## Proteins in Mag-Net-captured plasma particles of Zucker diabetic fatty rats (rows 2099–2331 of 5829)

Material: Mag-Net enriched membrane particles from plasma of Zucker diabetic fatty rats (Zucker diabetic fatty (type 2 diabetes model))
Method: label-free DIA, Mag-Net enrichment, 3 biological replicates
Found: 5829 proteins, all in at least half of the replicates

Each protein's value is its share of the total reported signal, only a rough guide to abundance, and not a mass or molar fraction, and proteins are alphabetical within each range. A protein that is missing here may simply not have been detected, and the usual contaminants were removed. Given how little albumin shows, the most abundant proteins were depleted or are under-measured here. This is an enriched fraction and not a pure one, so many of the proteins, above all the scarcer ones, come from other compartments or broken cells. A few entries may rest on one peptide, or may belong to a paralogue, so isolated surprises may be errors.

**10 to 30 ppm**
symbol	description	annotated in
AABR07061001.1	Ig-like domain-containing protein	
Aars1	Alanine--tRNA ligase, cytoplasmic	cytoplasm and nucleus
Abi2	Abl-interactor 2	
Acan	Aggrecan core protein	secreted and extracellular space
Acox3	Peroxisomal acyl-coenzyme A oxidase 3	peroxisome
Acp1	Low molecular weight phosphotyrosine protein phosphatase	cytoplasm
Adamts3	ADAM metallopeptidase with thrombospondin type 1, motif 3	
Adcy9	Adenylate cyclase 9	
Adpgk	ADP-dependent glucokinase	
Adrm1	Proteasomal ubiquitin receptor ADRM1	cytoplasm and nucleus
Aebp1	Adipocyte enhancer-binding protein 1	secreted
Agps	Alkyldihydroxyacetonephosphate synthase, peroxisomal	peroxisome
Ahcy	Adenosylhomocysteinase	cytoplasm and melanosome
Aimp2	Aminoacyl tRNA synthase complex-interacting multifunctional protein 2	cytoplasm and cytosol
Akr1a1	Aldo-keto reductase family 1 member A1	cytoplasm and cytosol
Ano10	Anoctamin	
Arhgap4	Rho GTPase activating protein 4	
Arsl	Arylsulfatase E	
Asph	Aspartate-beta-hydroxylase	
Atg4b	Cysteine protease ATG4B	cytoplasm and cytosol
Bcr	Breakpoint cluster region protein	postsynaptic density and cell projection
Btf3l4	Transcription factor BTF3	
C1galt1	Glycoprotein-N-acetylgalactosamine 3-beta-galactosyltransferase 1	membrane
C2cd2l	C2CD2-like	
Camk2g	Calcium/calmodulin-dependent protein kinase type II subunit gamma	sarcoplasmic reticulum membrane
Cat	Catalase	peroxisome
Cbln2	Cerebellin-2	secreted
Cdc42bpa	Serine/threonine-protein kinase MRCK alpha	cytoplasm and cell projection
Cdhr2	Cadherin-related family member 2	
Cdyl2	Chromodomain Y-like 2	
Chm	Rab proteins geranylgeranyltransferase component A 1	cytoplasm and cytosol
Chmp2a	Charged multivesicular body protein 2A	
Chmp5	Charged multivesicular body protein 5	cytoplasm and cytosol
Chrdl1	Chordin-like protein 1	secreted
Chst11	Carbohydrate sulfotransferase 11	Golgi
Chst12	Carbohydrate sulfotransferase	
Cog5	Conserved oligomeric Golgi complex subunit 5	
Cops7a	COP9 signalosome subunit 7A	
Cops7b	COP9 signalosome subunit 7B	
Cox7a2	Cytochrome c oxidase subunit 7A2, mitochondrial	mitochondrion
Creld1	Protein disulfide isomerase Creld1	membrane
Ctbp1	C-terminal-binding protein 1	cytoplasm and nucleus
Cul3	Cullin-3	nucleus and Golgi
Cul5	Cullin-5	nucleus
Cybc1	Cytochrome b-245 chaperone 1	endoplasmic reticulum
Dapk1	non-specific serine/threonine protein kinase	
Dapp1	Dual adaptor of phosphotyrosine and 3-phosphoinositides 1	
Ddt	D-dopachrome decarboxylase	cytoplasm
Ddx1	ATP-dependent RNA helicase DDX1	nucleus and cytoplasm
Dennd1b	DENN domain containing 1B	
Dyrk1a	Dual specificity tyrosine-phosphorylation-regulated kinase 1A	nucleus
Echdc1	Ethylmalonyl-CoA decarboxylase	cytoplasm and cytosol
Echs1	Enoyl-CoA hydratase, mitochondrial	mitochondrion
Eci2	Enoyl-CoA delta isomerase 2	peroxisome and mitochondrion
Edc3	Enhancer of mRNA-decapping protein 3	
Ehd1	EH domain-containing protein 1	recycling endosome membrane and early endosome membrane
Eif1ax	Eukaryotic translation initiation factor 4C	
Eif2b5	Translation initiation factor eIF2B subunit epsilon	cytoplasm and cytosol
Elp3	Elongator complex protein 3	
ENSRNOG00000063672	Ig-like domain-containing protein	
ENSRNOG00000064041	Ig-like domain-containing protein	
ENSRNOG00000064582	Ig-like domain-containing protein	
ENSRNOG00000066406	Ig-like domain-containing protein	
ENSRNOG00000066814	Ig-like domain-containing protein	
ENSRNOG00000067504	Ig-like domain-containing protein	
ENSRNOG00000070721	Ig-like domain-containing protein	
ENSRNOG00000071091	Ig-like domain-containing protein	
Ethe1	ETHE1, persulfide dioxygenase	
Exoc3	Exocyst complex component 3	cytoplasm and perinuclear region
Fam107b	Protein FAM107B	
Fcn1	Ficolin-1	secreted and cell membrane
Fdps	Farnesyl pyrophosphate synthase	cytoplasm
Fkbp4	Peptidyl-prolyl cis-trans isomerase FKBP4	cytoplasm and cytosol
Fkbp5	peptidylprolyl isomerase	
Fmod	Fibromodulin	secreted and extracellular space
Fyn	Tyrosine-protein kinase Fyn	cytoplasm and nucleus
G3bp2	G3BP stress granule assembly factor 2	
Galns	N-acetylgalactosamine-6-sulfatase	lysosome
Gart	Trifunctional purine biosynthetic protein adenosine-3	
Gas2l1	Growth arrest-specific 2 like 1	
Gfus	GDP-L-fucose synthase	
Gga2	Golgi associated, gamma adaptin ear containing, ARF binding protein 2	
Glb1	Beta-galactosidase	
Gltpd2	Glycolipid transfer protein domain containing 2	
Gnl1	Guanine nucleotide-binding protein-like 1	
Golt1b	Golgi transport 1B	
Gpcpd1	Glycerophosphocholine phosphodiesterase GPCPD1	cytoplasm and cytosol
Hacd4	Very-long-chain (3R)-3-hydroxyacyl-CoA dehydratase	
Hdac4	Histone deacetylase 4	nucleus and cytoplasm
Hdlbp	Vigilin	cytoplasm and nucleus
Hnrnpr	Heterogeneous nuclear ribonucleoprotein R-like	
Hps4	HPS4, biogenesis of lysosomal organelles complex 3 subunit 2	
Idh3g	Isocitrate dehydrogenase [NAD] subunit gamma 1, mitochondrial	mitochondrion
Ifi35	Interferon-induced protein 35	
Igf1	Insulin-like growth factor 1	secreted
Ikbkb	Inhibitor of nuclear factor kappa-B kinase subunit beta	cytoplasm and nucleus
Inhbc	Inhibin beta C chain	secreted
Inpp5k	Inositol polyphosphate-5-phosphatase K	
Isg15	ISG15 ubiquitin-like modifier	
Jup	Junction plakoglobin	cell junction and adherens junction
Kifap3	Kinesin-associated protein 3	
Klc4	Kinesin light chain 4	cytoplasm and cytoskeleton
Lcp1	Lymphocyte cytosolic protein 1	
Ldlrap1	Low density lipoprotein receptor adapter protein 1	cytoplasm
Lmna	Prelamin-A/C	nucleus and nucleoplasm
LOC103692210	40S ribosomal protein S12	
LOC686143	Similar to keratinocytes proline-rich protein	
Lrba	LPS responsive beige-like anchor protein	
Lrch1	Leucine rich repeats and calponin homology domain containing 1	
Lrrc66	Leucine-rich repeat-containing protein 66	membrane
Lrrc8c	Volume-regulated anion channel subunit LRRC8C	cell membrane and endoplasmic reticulum
Lrrn1	Leucine-rich repeat neuronal protein 1	membrane
Lta4h	Leukotriene A-4 hydrolase	cytoplasm
Lyst	Lysosomal trafficking regulator	
Maged2	MAGE family member D2	
Man2a2	Alpha-mannosidase	
Map1s	Microtubule-associated protein 1S	nucleus and cytoplasm
Map3k6	mitogen-activated protein kinase kinase kinase	
Mars1	Methionine--tRNA ligase, cytoplasmic	
Mbnl1	Muscleblind-like splicing regulator 1	
Mettl27	Methyltransferase like 27	
Mical1	[F-actin]-monooxygenase MICAL1	cytoplasm and cytoskeleton
Micall1	MICAL-like protein 1	recycling endosome membrane and late endosome membrane
Mon2	Protein MON2 homolog	
Mpp7	MAGUK p55 subfamily member 7	membrane and lateral cell membrane
Mst1	Macrophage stimulating 1	
Mt-nd4	NADH-ubiquinone oxidoreductase chain 4	mitochondrion
Mtch1	Mitochondrial carrier 1	
Mtmr3	Phosphatidylinositol-3,5-bisphosphate 3-phosphatase MTMR3	cytoplasm and cytosol
Mtx2	Metaxin 2	
Naa35	N-alpha-acetyltransferase 35, NatC auxiliary subunit	cytoplasm
Ndufa5	NADH dehydrogenase [ubiquinone] 1 alpha subcomplex subunit 5	mitochondrion
Ndufa6	NADH dehydrogenase [ubiquinone] 1 alpha subcomplex subunit 6	
Ndufs5	NADH dehydrogenase [ubiquinone] iron-sulfur protein 5	
Nedd8	Ubiquitin-like protein NEDD8	nucleus
Nemf	Nuclear export mediator factor	
Nipal3	NIPA-like domain containing 3	
Npl	N-acetylneuraminate lyase	cytoplasm
Nutf2	Nuclear transport factor 2	cytoplasm and cytosol
Oit3	Oncoprotein-induced transcript 3 protein	nucleus
Osbpl8	Oxysterol-binding protein	
P02761	Major urinary protein	cytoplasm and cytosol
P81827	Urinary protein 1	secreted
Park7	Parkinson disease protein 7 homolog	cell membrane and cytoplasm
Pde4d	3',5'-cyclic-AMP phosphodiesterase 4D	apical cell membrane and cytoplasm
Pdgfb	Platelet-derived growth factor subunit B	secreted
Pgm2	phosphoglucomutase (alpha-D-glucose-1,6-bisphosphate-dependent)	
Phgdh	D-3-phosphoglycerate dehydrogenase	
Pik3ap1	Phosphoinositide-3-kinase adaptor protein 1	
Pik3c3	Phosphatidylinositol 3-kinase catalytic subunit type 3	midbody and late endosome
Pmm2	Phosphomannomutase	
Pnpla6	Patatin-like phospholipase domain containing 6	
Postn	Periostin	
Ppme1	Protein phosphatase methylesterase 1	
Ppp1r2	Protein phosphatase inhibitor 2	
Ppp1r21	Protein phosphatase 1 regulatory subunit 21	
Ppp2r2a	Serine/threonine-protein phosphatase 2A 55 kDa regulatory subunit B alpha isoform	
Prpsap1	Phosphoribosyl pyrophosphate synthase-associated protein 1	
Psmd9	26S proteasome non-ATPase regulatory subunit 9	
Psme4	Proteasome activator subunit 4	
Ptpn9	Tyrosine-protein phosphatase non-receptor type 9	cytoplasm
Pyroxd2	Pyridine nucleotide-disulfide oxidoreductase domain-containing protein 2	mitochondrion
Rab12	Ras-related protein Rab-12	recycling endosome membrane and lysosome
Rab13	Ras-related protein Rab-13	cell membrane and cytoplasmic vesicle membrane
Rabl6	RAB, member RAS oncogene family-like 6	
Ranbp3	RAN binding protein 3	
Rap1gds1	Rap1 GTPase-GDP dissociation stimulator 1	
Rela	RELA proto-oncogene, NF-kB subunit	
Rpl10	Large ribosomal subunit protein uL16	cytoplasm
Rpl13a	Large ribosomal subunit protein uL13	cytoplasm
Rpl17	Large ribosomal subunit protein uL22	cytoplasm
Rpl3	Large ribosomal subunit protein uL3	nucleus and nucleolus
Rpl30	Large ribosomal subunit protein eL30	cytoplasm
Rpl32	Large ribosomal subunit protein eL32	cytoplasm
Rpl34-ps1	60S ribosomal protein L34	
Rpl35	Large ribosomal subunit protein uL29	cytoplasm
Rpl8	Large ribosomal subunit protein uL2	cytoplasm
Rps15a	Small ribosomal subunit protein uS8	cytoplasm and nucleus
Rps16	Small ribosomal subunit protein uS9	cytoplasm and nucleus
Rps28	Small ribosomal subunit protein eS28	cytoplasm and cytosol
Rps3	Small ribosomal subunit protein uS3	cytoplasm and nucleus
Rps5	Small ribosomal subunit protein uS7	cytoplasm and nucleus
RT1-T24-4	Histocompatibility 2, T region locus 24	
Sash3	SAM and SH3 domain containing 3	
Scarb1	Scavenger receptor class B member 1	cell membrane and membrane
Scfd1	Sec1 family domain-containing protein 1	cytoplasm and endoplasmic reticulum
Sec16a	Protein transport protein sec16	
Sema4d	Semaphorin 4D	
Serinc5	Serine incorporator 5	cell membrane
Sh3bp1	SH3 domain-binding protein 1	cell projection and cell junction
Sh3glb1	Endophilin-B1	cytoplasm and Golgi
Sla	Src-like-adapter	cytoplasm and endosome
Slc12a4	Solute carrier family 12 member 4	cell membrane
Snx27	Sorting nexin-27	early endosome membrane and cytoplasm
Snx29	Sorting nexin 29	
Sod3	Extracellular superoxide dismutase [Cu-Zn]	secreted and extracellular space
Spg21	Maspardin	cytoplasm
Sqstm1	Sequestosome-1	cytoplasmic vesicle and autophagosome
Stam2	Signal transducing adapter molecule 2	cytoplasm and early endosome membrane
Stat2	Signal transducer and activator of transcription	
Stat3	Signal transducer and activator of transcription 3	cytoplasm and nucleus
Stat5a	Signal transducer and activator of transcription 5A	cytoplasm and nucleus
Sv2a	Synaptic vesicle glycoprotein 2A	presynapse and cytoplasmic vesicle
Swap70	Switching B-cell complex subunit SWAP70	
Syncrip	Heterogeneous nuclear ribonucleoprotein Q	nucleus and nucleoplasm
Tardbp	TAR DNA-binding protein 43	
Tbl2	Transducin (beta)-like 2	
Timm44	Mitochondrial import inner membrane translocase subunit TIM44	mitochondrion
Tmem41a	Transmembrane protein 41a	
Tmem9b	TMEM9 domain family, member B	
Tomm22	Mitochondrial import receptor subunit TOM22 homolog	mitochondrion
Trappc11	Trafficking protein particle complex subunit 11	
Trappc12	Trafficking protein particle complex subunit 12	
Trappc13	Trafficking protein particle complex subunit 13	
Trpc7	Transient receptor potential cation channel, subfamily C, member 7	
Trpv1	Transient receptor potential cation channel subfamily V member 1	postsynaptic cell membrane and cell projection
Tspan13	Tetraspanin-13	membrane
Tspan14	Tetraspanin	
Twf2	Twinfilin actin-binding protein 2	
Ube2g2	Ubiquitin-conjugating enzyme E2G 2	
Usp14	Ubiquitin carboxyl-terminal hydrolase	
Vipr2	Vasoactive intestinal polypeptide receptor 2	cell membrane
Vps33b	Vacuolar protein sorting-associated protein 33B	late endosome membrane and lysosome
Vps45	Vacuolar protein sorting-associated protein 45	Golgi and endosome membrane
Vta1	Vesicle trafficking 1	
Wdr11	WD repeat domain 11	
Wdr13	Uncharacterized protein	
Wdr7	WD repeat-containing protein 7	
Yars1	Tyrosine--tRNA ligase, cytoplasmic	cytoplasm and nucleus
Yipf3	Protein YIPF3	cell membrane and Golgi
Ykt6	Synaptobrevin homolog YKT6	cytoplasm and cytosol
Zdhhc21	Palmitoyltransferase	
Zfpl1	Zinc finger protein-like 1	